SERPINH1 Serpin family H member 1, Chlorocebus sabaeus

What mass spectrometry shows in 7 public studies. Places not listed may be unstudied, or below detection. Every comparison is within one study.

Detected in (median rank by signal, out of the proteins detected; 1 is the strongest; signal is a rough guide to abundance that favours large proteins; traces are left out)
• Vero E6 cells (Chlorocebus sabaeus with Severe acute respiratory syndrome coronavirus 2); rank 120 of 2900 (6 studies, 74 to 630)
• COS-7 cells; rank 300 of 7900 (1 study)
• Vero E6 cells; rank 570 of 5100 (2 studies, 490 to 660)